acnA (Aconitate hydratase A), Staphylococcus epidermidis

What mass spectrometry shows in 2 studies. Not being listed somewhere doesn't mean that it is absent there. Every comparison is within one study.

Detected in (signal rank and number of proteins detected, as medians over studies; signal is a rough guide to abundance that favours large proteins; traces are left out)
cultured cells: #130 of 1600 (1 study)

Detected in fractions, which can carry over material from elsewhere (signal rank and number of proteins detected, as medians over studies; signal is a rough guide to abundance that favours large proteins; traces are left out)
cultured cells, culture medium: #34 of 220 (1 study)

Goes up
Staphylococcus epidermidis RP62A cells in stationary phase culture; abfR reconstituted strain vs abfR deletion strain: 2x (n=3)

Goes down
Staphylococcus epidermidis RP62A cells in stationary phase culture; abfR deletion vs wild type: 2x (n=3)